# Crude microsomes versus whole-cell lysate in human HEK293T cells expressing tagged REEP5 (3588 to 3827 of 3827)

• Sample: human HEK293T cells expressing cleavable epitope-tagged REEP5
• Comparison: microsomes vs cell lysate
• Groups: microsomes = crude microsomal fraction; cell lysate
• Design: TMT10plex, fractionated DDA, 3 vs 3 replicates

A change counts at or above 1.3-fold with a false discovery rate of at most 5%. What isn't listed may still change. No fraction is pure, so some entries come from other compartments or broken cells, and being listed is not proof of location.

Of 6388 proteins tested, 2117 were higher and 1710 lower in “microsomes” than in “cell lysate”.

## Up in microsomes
Zinc finger ZZ-type and EF-hand domain-containing protein 1 (ZZEF1) [O43149]: 1.5×, 3/3 agree, q=0.003; Zinc finger protein 37 homolog (ZFP37) [Q9Y6Q3]: 1.5×, 3/3 agree, q=0.02; STARD3 N-terminal-like protein (STARD3NL) [O95772]: 1.5×, 3/3 agree, q=0.01; DDB1- and CUL4-associated factor 12 (DCAF12) [Q5T6F0]: 1.5×, 3/3 agree, q=0.008; Nuclear RNA export factor 1 (NXF1) [Q9UBU9]: 1.5×, 3/3 agree, q=0.01; Arylsulfatase B (ARSB) [P15848]: 1.5×, 3/3 agree, q=0.008; Epsin-2 (EPN2) [O95208]: 1.5×, 3/3 agree, q=0.04; Na(+)/H(+) exchange regulatory cofactor NHE-RF2 (NHERF2) [Q15599]: 1.5×, 3/3 agree, q=0.007; Signal peptidase complex subunit 1 (SPCS1) [Q9Y6A9]: 1.5×, 3/3 agree, q=0.02; Beta-hexosaminidase subunit alpha (HEXA) [P06865]: 1.5×, 3/3 agree, q=0.02; MAP7 domain-containing protein 1 (MAP7D1) [Q3KQU3]: 1.5×, 3/3 agree, q=0.008; Lysosomal alpha-mannosidase (MAN2B1) [O00754]: 1.5×, 3/3 agree, q=0.01.
Enhancer of mRNA-decapping protein 3 (EDC3) [Q96F86]: 1.5×, 3/3 agree, q=0.005; Lysosomal phospholipase A and acyltransferase (PLA2G15) [Q8NCC3]: 1.5×, 3/3 agree, q=0.02; Proteasome subunit alpha type-3 (PSMA3) [P25788]: 1.5×, 3/3 agree, q=0.007; Peroxisomal ATPase PEX6 (PEX6) [Q13608]: 1.5×, 3/3 agree, q=0.04; Vacuolar ATPase assembly protein VMA12 (VMA12) [Q8N511]: 1.5×, 3/3 agree, q=0.01; Phospholipid-transporting ATPase IG (ATP11C) [Q8NB49]: 1.5×, 3/3 agree, q=0.03; Ergosterol biosynthetic protein 28 homolog (ERG28) [Q9UKR5]: 1.5×, 3/3 agree, q=0.02; Centrosomal protein of 164 kDa (CEP164) [Q9UPV0]: 1.5×, 3/3 agree, q=0.004; T-complex protein 1 subunit zeta (CCT6A) [P40227]: 1.5×, 3/3 agree, q=0.007; Nucleolus and neural progenitor protein (NEPRO) [Q6NW34]: 1.5×, 3/3 agree, q=0.03; Zinc finger protein 800 (ZNF800) [Q2TB10]: 1.5×, 3/3 agree, q=0.02; Ubiquitin carboxyl-terminal hydrolase 54 (USP54) [Q70EL1]: 1.5×, 3/3 agree, q=0.01.
26S proteasome regulatory subunit 4 (PSMC1) [P62191]: 1.5×, 3/3 agree, q=0.007; Rab GTPase-binding effector protein 2 (RABEP2) [Q9H5N1]: 1.5×, 3/3 agree, q=0.003; SRSF protein kinase 2 (SRPK2) [P78362]: 1.5×, 3/3 agree, q=0.02; Interleukin-27 receptor subunit alpha (IL27RA) [Q6UWB1]: 1.5×, 3/3 agree, q=0.02; Carnitine O-palmitoyltransferase 1, liver isoform (CPT1A) [P50416]: 1.5×, 3/3 agree, q=0.05; Cell division cycle-associated 7-like protein (CDCA7L) [Q96GN5]: 1.5×, 3/3 agree, q=0.005; Zinc finger protein 362 (ZNF362) [Q5T0B9]: 1.5×, 3/3 agree, q=0.01; Transient receptor potential cation channel subfamily V member 4 (TRPV4) [Q9HBA0]: 1.5×, 3/3 agree, q=0.03; 26S proteasome non-ATPase regulatory subunit 1 (PSMD1) [Q99460]: 1.5×, 3/3 agree, q=0.007; Serine/arginine-rich splicing factor 2 (SRSF2) [Q01130]: 1.5×, 3/3 agree, q=0.04; Histone acetyltransferase KAT6B (KAT6B) [Q8WYB5]: 1.5×, 3/3 agree, q=0.04; 26S proteasome regulatory subunit 6A (PSMC3) [P17980]: 1.5×, 3/3 agree, q=0.009.
Low-density lipoprotein receptor-related protein 5 (LRP5) [O75197]: 1.5×, 3/3 agree, q=0.01; 26S proteasome regulatory subunit 10B (PSMC6) [P62333]: 1.5×, 3/3 agree, q=0.005; THO complex subunit 1 (THOC1) [Q96FV9]: 1.5×, 3/3 agree, q=0.009; PHD finger protein 10 (PHF10) [Q8WUB8]: 1.5×, 3/3 agree, q=0.03; Programmed cell death protein 7 (PDCD7) [Q8N8D1]: 1.5×, 3/3 agree, q=0.03; Lysophospholipase D GDPD1 (GDPD1) [Q8N9F7]: 1.5×, 3/3 agree, q=0.02; SPRY domain-containing protein 3 (SPRYD3) [Q8NCJ5]: 1.5×, 3/3 agree, q=0.006; Methionine--tRNA ligase, cytoplasmic (MARS1) [P56192]: 1.5×, 3/3 agree, q=0.01; Neogenin (NEO1) [Q92859]: 1.4×, 3/3 agree, q=0.02; Sterol regulatory element-binding protein 2 (SREBF2) [Q12772]: 1.4×, 3/3 agree, q=0.02; Ras-related protein Rab-5A (RAB5A) [P20339]: 1.4×, 3/3 agree, q=0.03; Alpha-1,3-mannosyl-glycoprotein 4-beta-N-acetylglucosaminyltransferase B (MGAT4B) [Q9UQ53]: 1.4×, 3/3 agree, q=0.01.
X-box-binding protein 1 (XBP1) [P17861]: 1.4×, 3/3 agree, q=0.009; TLC domain-containing protein 1 (TLCD1) [Q96CP7]: 1.4×, 3/3 agree, q=0.02; 26S proteasome non-ATPase regulatory subunit 3 (PSMD3) [O43242]: 1.4×, 3/3 agree, q=0.008; Protein LTV1 homolog (LTV1) [Q96GA3]: 1.4×, 3/3 agree, q=0.04; Protein furry homolog-like (FRYL) [O94915]: 1.4×, 3/3 agree, q=0.008; Zinc finger CCCH-type antiviral protein 1-like (ZC3HAV1L) [Q96H79]: 1.4×, 3/3 agree, q=0.02; WW domain-containing oxidoreductase (WWOX) [Q9NZC7]: 1.4×, 3/3 agree, q=0.04; Glucose-induced degradation protein 4 homolog (GID4) [Q8IVV7]: 1.4×, 3/3 agree, q=0.04; Serine/threonine-protein phosphatase PP1-gamma catalytic subunit (PPP1CC) [P36873]: 1.4×, 3/3 agree, q=0.02; Protein Tob2 (TOB2) [Q14106]: 1.4×, 3/3 agree, q=0.03; Ubinuclein-1 (UBN1) [Q9NPG3]: 1.4×, 3/3 agree, q=0.007; Adenylate cyclase type 3 (ADCY3) [O60266]: 1.4×, 3/3 agree, q=0.04.
Long-chain-fatty-acid--CoA ligase 1 (ACSL1) [P33121]: 1.4×, 3/3 agree, q=0.01; RNA-binding region-containing protein 3 (RNPC3) [Q96LT9]: 1.4×, 3/3 agree, q=0.02; Probable serine carboxypeptidase CPVL (CPVL) [Q9H3G5]: 1.4×, 3/3 agree, q=0.02; Glutathione S-transferase kappa 1 (GSTK1) [Q9Y2Q3]: 1.4×, 3/3 agree, q=0.03; RNA polymerase I-specific transcription initiation factor RRN3 (RRN3) [Q9NYV6]: 1.4×, 3/3 agree, q=0.01; Cell division cycle protein 16 homolog (CDC16) [Q13042]: 1.4×, 3/3 agree, q=0.005; Nuclear pore complex protein Nup85 (NUP85) [Q9BW27]: 1.4×, 3/3 agree, q=0.02; Protein HIRA (HIRA) [P54198]: 1.4×, 3/3 agree, q=0.005; N-acylneuraminate cytidylyltransferase (CMAS) [Q8NFW8]: 1.4×, 3/3 agree, q=0.04; Phosphatidylinositol 4-kinase alpha (PI4KA) [P42356]: 1.4×, 3/3 agree, q=0.006; Coiled-coil and C2 domain-containing protein 2A (CC2D2A) [Q9P2K1]: 1.4×, 3/3 agree, q=0.02; SPARC-related modular calcium-binding protein 1 (SMOC1) [Q9H4F8]: 1.4×, 3/3 agree, q=0.01.
Nuclear distribution protein nudE-like 1 (NDEL1) [Q9GZM8]: 1.4×, 3/3 agree, q=0.01; Chondroitin sulfate proteoglycan 5 (CSPG5) [O95196]: 1.4×, 3/3 agree, q=0.03; ATPase family gene 2 protein homolog B (AFG2B) [Q9BVQ7]: 1.4×, 3/3 agree, q=0.04; POZ-, AT hook-, and zinc finger-containing protein 1 (PATZ1) [Q9HBE1]: 1.4×, 3/3 agree, q=0.02; Disks large homolog 5 (DLG5) [Q8TDM6]: 1.4×, 3/3 agree, q=0.007; Zinc finger protein 518A (ZNF518A) [Q6AHZ1]: 1.4×, 3/3 agree, q=0.03; ATP-binding cassette sub-family C member 10 (ABCC10) [Q5T3U5]: 1.4×, 3/3 agree, q=0.01; Cadherin EGF LAG seven-pass G-type receptor 3 (CELSR3) [Q9NYQ7]: 1.4×, 3/3 agree, q=0.01; Thioredoxin domain-containing protein 15 (TXNDC15) [Q96J42]: 1.4×, 3/3 agree, q=0.01; Kelch-like protein 20 (KLHL20) [Q9Y2M5]: 1.4×, 3/3 agree, q=0.008; Secretory carrier-associated membrane protein 2 (SCAMP2) [O15127]: 1.4×, 3/3 agree, q=0.02; Little elongation complex subunit 2 (ICE2) [Q659A1]: 1.4×, 3/3 agree, q=0.03.
Zinc finger protein with KRAB and SCAN domains 2 (ZKSCAN2) [Q63HK3]: 1.4×, 3/3 agree, q=0.05; Ras-related protein Rab-24 (RAB24) [Q969Q5]: 1.4×, 3/3 agree, q=0.02; Striatin-3 (STRN3) [Q13033]: 1.4×, 3/3 agree, q=0.005; Tubulin epsilon chain (TUBE1) [Q9UJT0]: 1.4×, 3/3 agree, q=0.03; N-acetylglucosamine-6-sulfatase (GNS) [P15586]: 1.4×, 3/3 agree, q=0.008; Inositol 1,4,5-trisphosphate receptor-interacting protein-like 2 (ITPRIPL2) [Q3MIP1]: 1.4×, 3/3 agree, q=0.02; SRSF protein kinase 1 (SRPK1) [Q96SB4]: 1.4×, 3/3 agree, q=0.03; G protein-regulated inducer of neurite outgrowth 3 (GPRIN3) [Q6ZVF9]: 1.4×, 3/3 agree, q=0.03; Syntaxin-binding protein 3 (STXBP3) [O00186]: 1.4×, 3/3 agree, q=0.01; AP-2 complex subunit alpha-2 (AP2A2) [O94973]: 1.4×, 3/3 agree, q=0.01; Tetratricopeptide repeat protein 13 (TTC13) [Q8NBP0]: 1.4×, 3/3 agree, q=0.01; Casein kinase I isoform gamma-2 (CSNK1G2) [P78368]: 1.4×, 3/3 agree, q=0.04.
Ran-binding protein 10 (RANBP10) [Q6VN20]: 1.4×, 3/3 agree, q=0.008; Probable ATP-dependent RNA helicase DHX37 (DHX37) [Q8IY37]: 1.4×, 3/3 agree, q=0.03; 3-beta-hydroxysteroid-Delta(8),Delta(7)-isomerase (EBP) [Q15125]: 1.4×, 3/3 agree, q=0.005; Centrosome and spindle pole-associated protein 1 (CSPP1) [Q1MSJ5]: 1.4×, 3/3 agree, q=0.007; ORC ubiquitin ligase 1 (OBI1) [Q5W0B1]: 1.4×, 3/3 agree, q=0.01; Zinc finger protein 398 (ZNF398) [Q8TD17]: 1.4×, 3/3 agree, q=0.05; ADP-ribosylation factor-like protein 8A (ARL8A) [Q96BM9]: 1.4×, 3/3 agree, q=0.02; Complement C1q-like protein 4 (C1QL4) [Q86Z23]: 1.4×, 3/3 agree, q=0.02; 116 kDa U5 small nuclear ribonucleoprotein component (EFTUD2) [Q15029]: 1.4×, 3/3 agree, q=0.01; Myeloid leukemia factor 1 (MLF1) [P58340]: 1.4×, 3/3 agree, q=0.01; Peptidyl-prolyl cis-trans isomerase FKBP2 (FKBP2) [P26885]: 1.4×, 3/3 agree, q=0.006; Sialate O-acetylesterase (SIAE) [Q9HAT2]: 1.4×, 3/3 agree, q=0.02.
Prolyl 3-hydroxylase 3 (P3H3) [Q8IVL6]: 1.4×, 3/3 agree, q=0.008; Tax1-binding protein 1 (TAX1BP1) [Q86VP1]: 1.4×, 3/3 agree, q=0.005; E3 ubiquitin-protein ligase HECTD3 (HECTD3) [Q5T447]: 1.4×, 3/3 agree, q=0.02; ADP-ribosylation factor 4 (ARF4) [P18085]: 1.4×, 3/3 agree, q=0.009; PDZ domain-containing protein GIPC3 (GIPC3) [Q8TF64]: 1.4×, 3/3 agree, q=0.02; BLOC-1-related complex subunit 6 (BORCS6) [Q96GS4]: 1.4×, 3/3 agree, q=0.008; Cathepsin D (CTSD) [P07339]: 1.4×, 3/3 agree, q=0.02; Putative ATP-dependent RNA helicase DHX57 (DHX57) [Q6P158]: 1.4×, 3/3 agree, q=0.03; Transcription factor SOX-13 (SOX13) [Q9UN79]: 1.4×, 3/3 agree, q=0.02; Small ribosomal subunit protein uS3 (RPS3) [P23396]: 1.4×, 3/3 agree, q=0.04; Nuclear factor NF-kappa-B p100 subunit (NFKB2) [Q00653]: 1.4×, 3/3 agree, q=0.02; Ubiquitin-ribosomal protein eS31 fusion protein (RPS27A) [P62979]: 1.4×, 3/3 agree, q=0.02.
SMC5-SMC6 complex localization factor protein 2 (SLF2) [Q8IX21]: 1.4×, 3/3 agree, q=0.03; Retinoid-inducible serine carboxypeptidase (SCPEP1) [Q9HB40]: 1.4×, 3/3 agree, q=0.02; Coiled-coil alpha-helical rod protein 1 (CCHCR1) [Q8TD31]: 1.4×, 3/3 agree, q=0.01; Nuclear distribution protein nudE homolog 1 (NDE1) [Q9NXR1]: 1.4×, 3/3 agree, q=0.006; Proteasome subunit beta type-5 (PSMB5) [P28074]: 1.4×, 3/3 agree, q=0.04; Ensconsin (MAP7) [Q14244]: 1.4×, 3/3 agree, q=0.02; M-phase phosphoprotein 8 (MPHOSPH8) [Q99549]: 1.4×, 3/3 agree, q=0.04; RISC-loading complex subunit TARBP2 (TARBP2) [Q15633]: 1.4×, 3/3 agree, q=0.007; Ataxin-7 (ATXN7) [O15265]: 1.4×, 3/3 agree, q=0.01; Serine/arginine-rich splicing factor 8 (SRSF8) [Q9BRL6]: 1.4×, 3/3 agree, q=0.05; Centrosomal protein of 131 kDa (CEP131) [Q9UPN4]: 1.4×, 3/3 agree, q=0.04; Protein argonaute-1 (AGO1) [Q9UL18]: 1.4×, 3/3 agree, q=0.006.
Collagen alpha-2(VI) chain (COL6A2) [P12110]: 1.4×, 3/3 agree, q=0.03; Oxysterol-binding protein 2 (OSBP2) [Q969R2]: 1.4×, 3/3 agree, q=0.01; Zinc finger protein 655 (ZNF655) [Q8N720]: 1.4×, 3/3 agree, q=0.01; Reticulophagy regulator 3 (RETREG3) [Q86VR2]: 1.4×, 3/3 agree, q=0.009; WD repeat-containing protein 55 (WDR55) [Q9H6Y2]: 1.4×, 3/3 agree, q=0.03; NHS-like protein 3 (NHSL3) [Q9P206]: 1.4×, 3/3 agree, q=0.03; Ran-binding protein 9 (RANBP9) [Q96S59]: 1.4×, 3/3 agree, q=0.009; Inactive rhomboid protein 2 (RHBDF2) [Q6PJF5]: 1.4×, 3/3 agree, q=0.03; Enoyl-CoA delta isomerase 2 (ECI2) [O75521]: 1.4×, 3/3 agree, q=0.02; Signal recognition particle 9 kDa protein (SRP9) [P49458]: 1.4×, 3/3 agree, q=0.03; Integrator complex subunit 10 (INTS10) [Q9NVR2]: 1.4×, 3/3 agree, q=0.01; Spliceosome associated factor 3, U4/U6 recycling protein (SART3) [Q15020]: 1.4×, 3/3 agree, q=0.01.
Tropomyosin alpha-3 chain (TPM3) [P06753]: 1.4×, 3/3 agree, q=0.02; Platelet-activating factor acetylhydrolase 2, cytoplasmic (PAFAH2) [Q99487]: 1.4×, 3/3 agree, q=0.02; DnaJ homolog subfamily B member 6 (DNAJB6) [O75190]: 1.4×, 3/3 agree, q=0.01; Transcription factor Jun (JUN) [P05412]: 1.4×, 3/3 agree, q=0.03; Lysosomal alpha-glucosidase (GAA) [P10253]: 1.4×, 3/3 agree, q=0.01; Tropomyosin alpha-4 chain (TPM4) [P67936]: 1.4×, 3/3 agree, q=0.01; Prefoldin subunit 2 (PFDN2) [Q9UHV9]: 1.4×, 3/3 agree, q=0.009; Zinc finger protein 561 (ZNF561) [Q8N587]: 1.4×, 3/3 agree, q=0.04; Zinc finger protein 121 (ZNF121) [P58317]: 1.4×, 3/3 agree, q=0.01; Pre-mRNA-processing factor 19 (PRPF19) [Q9UMS4]: 1.4×, 3/3 agree, q=0.04; A-kinase anchor protein 11 (AKAP11) [Q9UKA4]: 1.4×, 3/3 agree, q=0.05; V-type proton ATPase subunit F (ATP6V1F) [Q16864]: 1.4×, 3/3 agree, q=0.02.
Lysocardiolipin acyltransferase 1 (LCLAT1) [Q6UWP7]: 1.4×, 3/3 agree, q=0.03; Tubulin epsilon and delta complex protein 1 (TEDC1) [Q86SX3]: 1.4×, 3/3 agree, q=0.009; Casein kinase I isoform alpha (CSNK1A1) [P48729]: 1.4×, 3/3 agree, q=0.04; Tumor necrosis factor receptor superfamily member 21 (TNFRSF21) [O75509]: 1.4×, 3/3 agree, q=0.02; Reticulon-2 (RTN2) [O75298]: 1.4×, 3/3 agree, q=0.02; Core histone macro-H2A.2 (MACROH2A2) [Q9P0M6]: 1.4×, 3/3 agree, q=0.04; NEDD4 family-interacting protein 1 (NDFIP1) [Q9BT67]: 1.4×, 3/3 agree, q=0.01; Exocyst complex component 6 (EXOC6) [Q8TAG9]: 1.4×, 3/3 agree, q=0.03; Striatin-interacting protein 2 (STRIP2) [Q9ULQ0]: 1.4×, 3/3 agree, q=0.01; WD repeat-containing protein 75 (WDR75) [Q8IWA0]: 1.4×, 3/3 agree, q=0.04; Tetratricopeptide repeat protein 31 (TTC31) [Q49AM3]: 1.4×, 3/3 agree, q=0.03; Plakophilin-2 (PKP2) [Q99959]: 1.4×, 3/3 agree, q=0.01.
TATA box-binding protein-associated factor RNA polymerase I subunit C (TAF1C) [Q15572]: 1.4×, 3/3 agree, q=0.02; Arginase-1 (ARG1) [P05089]: 1.4×, 3/3 agree, q=0.02; ADP-ribosylation factor 5 (ARF5) [P84085]: 1.4×, 3/3 agree, q=0.01; Occludin (OCLN) [Q16625]: 1.4×, 3/3 agree, q=0.02; ATP-binding cassette sub-family D member 3 (ABCD3) [P28288]: 1.4×, 3/3 agree, q=0.02; DnaJ homolog subfamily C member 17 (DNAJC17) [Q9NVM6]: 1.4×, 3/3 agree, q=0.03; Bystin (BYSL) [Q13895]: 1.4×, 3/3 agree, q=0.03; Thiol S-methyltransferase TMT1B (TMT1B) [Q6UX53]: 1.4×, 3/3 agree, q=0.01; Capping protein-inhibiting regulator of actin dynamics (CRACD) [Q6ZU35]: 1.4×, 3/3 agree, q=0.04; 26S proteasome regulatory subunit 8 (PSMC5) [P62195]: 1.4×, 3/3 agree, q=0.02; Target of rapamycin complex 2 subunit MAPKAP1 (MAPKAP1) [Q9BPZ7]: 1.4×, 3/3 agree, q=0.01; Myeloid leukemia factor 2 (MLF2) [Q15773]: 1.4×, 3/3 agree, q=0.03.
Zinc finger protein 728 (ZNF728) [P0DKX0]: 1.4×, 3/3 agree, q=0.01; RCC1-like G exchanging factor-like protein (RCC1L) [Q96I51]: 1.3×, 3/3 agree, q=0.02; Dixin (DIXDC1) [Q155Q3]: 1.3×, 3/3 agree, q=0.02; Transmembrane protein 161A (TMEM161A) [Q9NX61]: 1.3×, 3/3 agree, q=0.02; Translation initiation factor eIF2B subunit alpha (EIF2B1) [Q14232]: 1.3×, 3/3 agree, q=0.02; Syntaxin-binding protein 5 (STXBP5) [Q5T5C0]: 1.3×, 3/3 agree, q=0.02; La-related protein 7 (LARP7) [Q4G0J3]: 1.3×, 3/3 agree, q=0.02; Potassium voltage-gated channel subfamily KQT member 5 (KCNQ5) [Q9NR82]: 1.3×, 3/3 agree, q=0.01; Endoplasmic reticulum metallopeptidase 1 (ERMP1) [Q7Z2K6]: 1.3×, 3/3 agree, q=0.03; Protein ECT2 (ECT2) [Q9H8V3]: 1.3×, 3/3 agree, q=0.03; BRD4-interacting chromatin-remodeling complex-associated protein (BICRA) [Q9NZM4]: 1.3×, 3/3 agree, q=0.02; Muskelin (MKLN1) [Q9UL63]: 1.3×, 3/3 agree, q=0.007.
NAD-dependent protein deacetylase sirtuin-7 (SIRT7) [Q9NRC8]: 1.3×, 3/3 agree, q=0.05; Coiled-coil domain-containing protein 124 (CCDC124) [Q96CT7]: 1.3×, 3/3 agree, q=0.02; Insulin receptor substrate 4 (IRS4) [O14654]: 1.3×, 3/3 agree, q=0.01; Serine/threonine-protein phosphatase PP1-beta catalytic subunit (PPP1CB) [P62140]: 1.3×, 3/3 agree, q=0.04; Zinc finger protein 646 (ZNF646) [O15015]: 1.3×, 3/3 agree, q=0.04; Phospholipase D1 (PLD1) [Q13393]: 1.3×, 3/3 agree, q=0.03; Crk-like protein (CRKL) [P46109]: 1.3×, 3/3 agree, q=0.02; Prefoldin subunit 1 (PFDN1) [O60925]: 1.3×, 3/3 agree, q=0.03; Protein argonaute-3 (AGO3) [Q9H9G7]: 1.3×, 3/3 agree, q=0.05; T-complex protein 1 subunit gamma (CCT3) [P49368]: 1.3×, 3/3 agree, q=0.03; Neural proliferation differentiation and control protein 1 (NPDC1) [Q9NQX5]: 1.3×, 3/3 agree, q=0.02; Methenyltetrahydrofolate synthase domain-containing protein (MTHFSD) [Q2M296]: 1.3×, 3/3 agree, q=0.03.
2',3'-cyclic-nucleotide 3'-phosphodiesterase (CNP) [P09543]: 1.3×, 3/3 agree, q=0.03; Nuclear pore complex protein Nup50 (NUP50) [Q9UKX7]: 1.3×, 3/3 agree, q=0.02; Cdc42 effector protein 1 (CDC42EP1) [Q00587]: 1.3×, 3/3 agree, q=0.05; AP-2 complex subunit alpha-1 (AP2A1) [O95782]: 1.3×, 3/3 agree, q=0.03; Ephrin type-A receptor 4 (EPHA4) [P54764]: 1.3×, 3/3 agree, q=0.02; GDP-fucose protein O-fucosyltransferase 3 (FUT10) [Q6P4F1]: 1.3×, 3/3 agree, q=0.01; Zinc finger protein OZF (ZNF146) [Q15072]: 1.3×, 3/3 agree, q=0.03; Phosphatidylinositol 4,5-bisphosphate 3-kinase catalytic subunit alpha isoform (PIK3CA) [P42336]: 1.3×, 3/3 agree, q=0.01; Cullin-7 (CUL7) [Q14999]: 1.3×, 3/3 agree, q=0.008; Protein BCAP (ODF2L) [Q9ULJ1]: 1.3×, 3/3 agree, q=0.01; Nucleoporin SEH1 (SEH1L) [Q96EE3]: 1.3×, 3/3 agree, q=0.05; tRNA methyltransferase 10 homolog A (TRMT10A) [Q8TBZ6]: 1.3×, 3/3 agree, q=0.02.
Transcription factor Gibbin (AHDC1) [Q5TGY3]: 1.3×, 3/3 agree, q=0.04; Translation machinery-associated protein 16 (TMA16) [Q96EY4]: 1.3×, 3/3 agree, q=0.03; Late secretory pathway protein AVL9 homolog (AVL9) [Q8NBF6]: 1.3×, 3/3 agree, q=0.03; Cullin-3 (CUL3) [Q13618]: 1.3×, 3/3 agree, q=0.03; Armadillo repeat-containing protein 8 (ARMC8) [Q8IUR7]: 1.3×, 3/3 agree, q=0.01; DnaJ homolog subfamily B member 2 (DNAJB2) [P25686]: 1.3×, 3/3 agree, q=0.02; Cilia- and flagella-associated protein 97 (CFAP97) [Q9P2B7]: 1.3×, 3/3 agree, q=0.03; Actin-histidine N-methyltransferase (SETD3) [Q86TU7]: 1.3×, 3/3 agree, q=0.02; Lethal(2) giant larvae protein homolog 1 (LLGL1) [Q15334]: 1.3×, 3/3 agree, q=0.02; Multifunctional protein CAD (CAD) [P27708]: 1.3×, 3/3 agree, q=0.03; Zinc finger and BTB domain-containing protein 2 (ZBTB2) [Q8N680]: 1.3×, 3/3 agree, q=0.03; Peroxisomal biogenesis factor 19 (PEX19) [P40855]: 1.3×, 3/3 agree, q=0.01.
Phosphatidylinositol 4-phosphate 3-kinase C2 domain-containing subunit alpha (PIK3C2A) [O00443]: 1.3×, 3/3 agree, q=0.03; Gamma-tubulin complex component 5 (TUBGCP5) [Q96RT8]: 1.3×, 3/3 agree, q=0.03; NAD-capped RNA hydrolase NUDT12 (NUDT12) [Q9BQG2]: 1.3×, 3/3 agree, q=0.03; 1-acyl-sn-glycerol-3-phosphate acyltransferase alpha (AGPAT1) [Q99943]: 1.3×, 3/3 agree, q=0.02; RNA-binding protein 42 (RBM42) [Q9BTD8]: 1.3×, 3/3 agree, q=0.03; Homeobox protein cut-like 1 (CUX1) [P39880]: 1.3×, 3/3 agree, q=0.03; HLA class II histocompatibility antigen, DRB1 beta chain (HLA-DRB1) [P01911]: 1.3×, 3/3 agree, q=0.03; Leucine-zipper-like transcriptional regulator 1 (LZTR1) [Q8N653]: 1.3×, 3/3 agree, q=0.02; Origin recognition complex subunit 1 (ORC1) [Q13415]: 1.3×, 3/3 agree, q=0.02; Centrosomal protein of 135 kDa (CEP135) [Q66GS9]: 1.3×, 3/3 agree, q=0.02; Peroxisomal targeting signal 1 receptor (PEX5) [P50542]: 1.3×, 3/3 agree, q=0.03; Zinc finger protein 260 (ZNF260) [Q3ZCT1]: 1.3×, 3/3 agree, q=0.04.